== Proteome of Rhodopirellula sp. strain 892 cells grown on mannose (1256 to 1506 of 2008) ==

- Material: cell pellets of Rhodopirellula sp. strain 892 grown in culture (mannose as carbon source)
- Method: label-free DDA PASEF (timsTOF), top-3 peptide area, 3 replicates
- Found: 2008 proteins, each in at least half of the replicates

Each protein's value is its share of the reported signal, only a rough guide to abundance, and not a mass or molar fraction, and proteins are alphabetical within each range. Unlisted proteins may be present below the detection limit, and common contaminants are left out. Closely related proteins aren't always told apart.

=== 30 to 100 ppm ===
- NNIAPDME_00056 (2-isopropylmalate synthase)
- NNIAPDME_00071 (hypothetical protein)
- NNIAPDME_00080 (Ribonuclease BN)
- NNIAPDME_00124 (hypothetical protein)
- NNIAPDME_00177 (hypothetical protein)
- NNIAPDME_00222 (hypothetical protein)
- NNIAPDME_00313 (hypothetical protein)
- NNIAPDME_00317 (ATP-dependent RNA helicase DeaD)
- NNIAPDME_00323 (Ribosomal RNA large subunit methyltransferase M)
- NNIAPDME_00326 (hypothetical protein)
- NNIAPDME_00339 (hypothetical protein)
- NNIAPDME_00442 (hypothetical protein)
- NNIAPDME_00455 (hypothetical protein)
- NNIAPDME_00537 (Streptogramin A acetyltransferase)
- NNIAPDME_00599 (hypothetical protein)
- NNIAPDME_00681 (Cbb3-type cytochrome c oxidase subunit CcoP)
- NNIAPDME_00685 (putative copper-importing P-type ATPase A)
- NNIAPDME_00718 (hypothetical protein)
- NNIAPDME_00722 (hypothetical protein)
- NNIAPDME_00856 (2-succinylbenzoate--CoA ligase)
- NNIAPDME_00869
- NNIAPDME_00875 (Vitamin B12 import ATP-binding protein BtuD)
- NNIAPDME_00964 (Crotonyl-CoA hydratase)
- NNIAPDME_01007 (hypothetical protein)
- NNIAPDME_01064 (dITP/XTP pyrophosphatase)
- NNIAPDME_01112 (Pyrroline-5-carboxylate reductase)
- NNIAPDME_01140 (hypothetical protein)
- NNIAPDME_01350 (putative protein)
- NNIAPDME_01390 (Chorismate synthase)
- NNIAPDME_01399 (hypothetical protein)
- NNIAPDME_01420 (hypothetical protein)
- NNIAPDME_01429 (hypothetical protein)
- NNIAPDME_01518 (Thioredoxin 1)
- NNIAPDME_01575 (Biotin carboxylase)
- NNIAPDME_01596 (hypothetical protein)
- NNIAPDME_01668 (Ribosome-recycling factor)
- NNIAPDME_01684 (putative sulfoacetate transporter SauU)
- NNIAPDME_01708 (Ribitol 2-dehydrogenase)
- NNIAPDME_01720 (Glycogen operon protein GlgX)
- NNIAPDME_01776 (Tyrosine--tRNA ligase)
- NNIAPDME_01781 (hypothetical protein)
- NNIAPDME_01798 (sugar efflux transporter)
- NNIAPDME_01838 (hypothetical protein)
- NNIAPDME_01839 (ABC transporter ATP-binding protein NatA)
- NNIAPDME_01868 (hypothetical protein)
- NNIAPDME_01870 (tRNA (guanine-N(7)-)-methyltransferase)
- NNIAPDME_01885 (hypothetical protein)
- NNIAPDME_01896 (hypothetical protein)
- NNIAPDME_01911 (dTDP-4-amino-4 6-dideoxy-D-glucose transaminase)
- NNIAPDME_01936 (D-inositol-3-phosphate glycosyltransferase)
- NNIAPDME_01942 (hypothetical protein)
- NNIAPDME_01996 (hypothetical protein)
- NNIAPDME_02032 (Trk system potassium uptake protein TrkA)
- NNIAPDME_02107 (hypothetical protein)
- NNIAPDME_02117 (hypothetical protein)
- NNIAPDME_02139 (hypothetical protein)
- NNIAPDME_02153 (Transcription termination/antitermination protein NusA)
- NNIAPDME_02213 (GMP synthase [glutamine-hydrolyzing])
- NNIAPDME_02239 (Bifunctional oligoribonuclease and PAP phosphatase NrnA)
- NNIAPDME_02242 (Glucose-1-phosphate adenylyltransferase)
- NNIAPDME_02323 (hypothetical protein)
- NNIAPDME_02347 (hypothetical protein)
- NNIAPDME_02350 (Thymidylate synthase)
- NNIAPDME_02369 (hypothetical protein)
- NNIAPDME_02383 (RNA polymerase-associated protein RapA)
- NNIAPDME_02400 (hypothetical protein)
- NNIAPDME_02427 (hypothetical protein)
- NNIAPDME_02431 (Pyruvate dehydrogenase complex repressor)
- NNIAPDME_02492 (2 3-bisphosphoglycerate-independent phosphoglycerate mutase)
- NNIAPDME_02528 (hypothetical protein)
- NNIAPDME_02557 (hypothetical protein)
- NNIAPDME_02581 (hypothetical protein)
- NNIAPDME_02601 (Hypoxanthine-guanine phosphoribosyltransferase)
- NNIAPDME_02603 (D-inositol-3-phosphate glycosyltransferase)
- NNIAPDME_02616 (hypothetical protein)
- NNIAPDME_02624 (hypothetical protein)
- NNIAPDME_02669 (Neutral endopeptidase)
- NNIAPDME_02670 (hypothetical protein)
- NNIAPDME_02680 (Sensor histidine kinase RcsC)
- NNIAPDME_02688 (Glucosylglycerate phosphorylase)
- NNIAPDME_02711 (hypothetical protein)
- NNIAPDME_02737 (hypothetical protein)
- NNIAPDME_02745 (Adaptive-response sensory-kinase SasA)
- NNIAPDME_02814 (Serine/threonine-protein kinase PknD)
- NNIAPDME_02831 (Serine/threonine-protein kinase PknD)
- NNIAPDME_02839 (hypothetical protein)
- NNIAPDME_02840 (hypothetical protein)
- NNIAPDME_02847 (hypothetical protein)
- NNIAPDME_02849 (hypothetical protein)
- NNIAPDME_02869 (Linear gramicidin synthase subunit B)
- NNIAPDME_02927 (ECF RNA polymerase sigma-E factor)
- NNIAPDME_02928 (Serine/threonine-protein kinase PknD)
- NNIAPDME_02954 (hypothetical protein)
- NNIAPDME_02991 (cytosol aminopeptidase)
- NNIAPDME_02992 (hypothetical protein)
- NNIAPDME_03019 (hypothetical protein)
- NNIAPDME_03023 (hypothetical protein)
- NNIAPDME_03110 (Sensor histidine kinase RcsC)
- NNIAPDME_03117 (Ribosomal RNA large subunit methyltransferase K/L)
- NNIAPDME_03129 (hypothetical protein)
- NNIAPDME_03146 (hypothetical protein)
- NNIAPDME_03150 (hypothetical protein)
- NNIAPDME_03151 (hypothetical protein)
- NNIAPDME_03169 (Adenylyl-sulfate kinase)
- NNIAPDME_03176 (hypothetical protein)
- NNIAPDME_03200 (hypothetical protein)
- NNIAPDME_03256 (hypothetical protein)
- NNIAPDME_03286 (hypothetical protein)
- NNIAPDME_03403 (Serine/threonine-protein kinase PknD)
- NNIAPDME_03478 (hypothetical protein)
- NNIAPDME_03488 (hypothetical protein)
- NNIAPDME_03519 (Adaptive-response sensory-kinase SasA)
- NNIAPDME_03533 (hypothetical protein)
- NNIAPDME_03539 (Serine/threonine-protein kinase PknD)
- NNIAPDME_03549 (hypothetical protein)
- NNIAPDME_03566 (hypothetical protein)
- NNIAPDME_03582 (hypothetical protein)
- NNIAPDME_03598 (Soluble pyridine nucleotide transhydrogenase)
- NNIAPDME_03621 (hypothetical protein)
- NNIAPDME_03630 (hypothetical protein)
- NNIAPDME_03644 (hypothetical protein)
- NNIAPDME_03651 (hypothetical protein)
- NNIAPDME_03681 (putative type II secretion system protein HxcR)
- NNIAPDME_03823 (hypothetical protein)
- NNIAPDME_03826 (GDP-mannose 4 6-dehydratase)
- NNIAPDME_03828 (hypothetical protein)
- NNIAPDME_03846 (Ribokinase)
- NNIAPDME_03862 (Xylose isomerase)
- NNIAPDME_03868 (hypothetical protein)
- NNIAPDME_03895 (Methylmalonyl-CoA carboxyltransferase 5S subunit)
- NNIAPDME_03896 (Methylmalonyl-CoA carboxyltransferase 12S subunit)
- NNIAPDME_03907 (hypothetical protein)
- NNIAPDME_03909 (Inner membrane protein YrbG)
- NNIAPDME_03912 (hypothetical protein)
- NNIAPDME_03962 (Pyridinium-3 5-bisthiocarboxylic acid mononucleotide nickel insertion protein)
- NNIAPDME_03978 (hypothetical protein)
- NNIAPDME_04031 (Alpha-ketoglutaric semialdehyde dehydrogenase 2)
- NNIAPDME_04077 (hypothetical protein)
- NNIAPDME_04119 (hypothetical protein)
- NNIAPDME_04124 (hypothetical protein)
- NNIAPDME_04324 (hypothetical protein)
- NNIAPDME_04390 (hypothetical protein)
- NNIAPDME_04429 (hypothetical protein)
- NNIAPDME_04447 (hypothetical protein)
- NNIAPDME_04515 (Cobalt-zinc-cadmium resistance protein CzcA)
- NNIAPDME_04611 (Polyribonucleotide nucleotidyltransferase)
- NNIAPDME_04642 (hypothetical protein)
- NNIAPDME_04654 (D-inositol-3-phosphate glycosyltransferase)
- NNIAPDME_04689 (Pyridoxine 5'-phosphate synthase)
- NNIAPDME_04736 (putative ATP-dependent transporter SufC)
- NNIAPDME_04852 (hypothetical protein)
- NNIAPDME_04871 (Ulvan-active sulfatase)
- NNIAPDME_04898 (hypothetical protein)
- NNIAPDME_04922 (hypothetical protein)
- NNIAPDME_04943 (hypothetical protein)
- NNIAPDME_04978 (hypothetical protein)
- NNIAPDME_05045 (hypothetical protein)
- NNIAPDME_05166 (Ulvan-active sulfatase)
- NNIAPDME_05197 (Transcriptional regulatory protein ZraR)
- NNIAPDME_05232 (1 4-alpha-glucan branching enzyme GlgB)
- NNIAPDME_05238 (Type 3 secretion system secretin)
- NNIAPDME_05255 (hypothetical protein)
- NNIAPDME_05291 (hypothetical protein)
- NNIAPDME_05371 (hypothetical protein)
- NNIAPDME_05384 (hypothetical protein)
- NNIAPDME_05405 (hypothetical protein)
- NNIAPDME_05443 (hypothetical protein)
- NNIAPDME_05445 (hypothetical protein)
- NNIAPDME_05553 (Homoserine dehydrogenase)
- NNIAPDME_05583 (Protease HtpX)
- NNIAPDME_05654 (hypothetical protein)
- NNIAPDME_05672 (Glyoxylate/hydroxypyruvate reductase B)
- NNIAPDME_05677 (PhoH-like protein)
- NNIAPDME_05698 (hypothetical protein)
- NNIAPDME_05702 (hypothetical protein)
- NNIAPDME_05772 (Protein-arginine kinase)
- NNIAPDME_05796 (N-acetylgalactosamine-6-O-sulfatase)
- NNIAPDME_05819 (hypothetical protein)
- NNIAPDME_05835 (hypothetical protein)
- NNIAPDME_05837 (Aspartate-semialdehyde dehydrogenase 2)
- NNIAPDME_05892 (hypothetical protein)
- NNIAPDME_05915 (Methylthioribulose-1-phosphate dehydratase)
- NNIAPDME_05933 (hypothetical protein)
- NNIAPDME_05939 (hypothetical protein)
- NNIAPDME_05956 (Beta-hexosaminidase)
- NNIAPDME_05970 (hypothetical protein)
- NNIAPDME_05999 (hypothetical protein)
- NNIAPDME_06088 (Aldo-keto reductase YhdN)
- NNIAPDME_06120 (hypothetical protein)
- NNIAPDME_06136 (Cobalt-zinc-cadmium resistance protein CzcA)
- NNIAPDME_06173 (Beta-galactosidase)
- NNIAPDME_06203 (putative undecaprenyl-phosphate N-acetylglucosaminyl 1-phosphate transferase)
- NNIAPDME_06225 (hypothetical protein)
- NNIAPDME_06259 (Guanosine-5'-triphosphate 3'-diphosphate pyrophosphatase)
- NNIAPDME_06292 (Serine/threonine-protein kinase PknD)
- NNIAPDME_06296 (hypothetical protein)
- NNIAPDME_06303 (Signal recognition particle receptor FtsY)
- NNIAPDME_06357 (hypothetical protein)
- NNIAPDME_06378 (hypothetical protein)
- NNIAPDME_06408 (hypothetical protein)
- NNIAPDME_06426 (hypothetical protein)
- NNIAPDME_06447 (Transcription-repair-coupling factor)
- NNIAPDME_06462 (hypothetical protein)
- NNIAPDME_06476 (hypothetical protein)
- NNIAPDME_06544 (Sensor histidine kinase RcsC)
- NNIAPDME_06547 (N-acetyl-gamma-glutamyl-phosphate reductase)
- NNIAPDME_06561 (Sialic acid transporter NanT)
- NNIAPDME_06621 (hypothetical protein)
- NNIAPDME_06629 (Serine/threonine-protein kinase PknD)
- NNIAPDME_06675 (hypothetical protein)
- NNIAPDME_06691 (hypothetical protein)
- NNIAPDME_06698 (Nitrogen regulatory protein P-II)
- NNIAPDME_06740 (hypothetical protein)
- NNIAPDME_06755 (FKBP-type 22 kDa peptidyl-prolyl cis-trans isomerase)
- NNIAPDME_06765 (hypothetical protein)
- NNIAPDME_06815 (hypothetical protein)
- NNIAPDME_06816 (hypothetical protein)
- NNIAPDME_06844 (hypothetical protein)
- NNIAPDME_06847 (hypothetical protein)
- NNIAPDME_06879 (Proline--tRNA ligase)
- NNIAPDME_06890 (hypothetical protein)

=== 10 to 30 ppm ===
- NNIAPDME_00520 (hypothetical protein)
- NNIAPDME_00788 (hypothetical protein)
- NNIAPDME_00858 (hypothetical protein)
- NNIAPDME_01037 (hypothetical protein)
- NNIAPDME_01162 (Thiol-disulfide oxidoreductase ResA)
- NNIAPDME_01166 (UDP-glucose 4-epimerase)
- NNIAPDME_01194 (hypothetical protein)
- NNIAPDME_01709 (Hydroperoxy fatty acid reductase gpx1)
- NNIAPDME_01912 (hypothetical protein)
- NNIAPDME_02014 (hypothetical protein)
- NNIAPDME_02233 (hypothetical protein)
- NNIAPDME_02334 (hypothetical protein)
- NNIAPDME_02381 (hypothetical protein)
- NNIAPDME_02727 (50S ribosomal protein L10)
- NNIAPDME_02846 (hypothetical protein)
- NNIAPDME_02963 (hypothetical protein)
- NNIAPDME_03270 (hypothetical protein)
- NNIAPDME_03595 (Cis-3-alkyl-4-alkyloxetan-2-one decarboxylase)
- NNIAPDME_03717 (Inositol 2-dehydrogenase/D-chiro-inositol 3-dehydrogenase)
- NNIAPDME_04621 (hypothetical protein)
- NNIAPDME_04737 (FeS cluster assembly protein SufB)
- NNIAPDME_04767 (Orotate phosphoribosyltransferase)
- NNIAPDME_05140 (hypothetical protein)
- NNIAPDME_05552 (hypothetical protein)
- NNIAPDME_05658 (Beta-barrel assembly-enhancing protease)
- NNIAPDME_05671 (Catabolite control protein A)
- NNIAPDME_05703 (Ribose import permease protein RbsC)
- NNIAPDME_05963 (Integration host factor subunit beta)
- NNIAPDME_06512 (Histidine--tRNA ligase)
- NNIAPDME_06570 (hypothetical protein)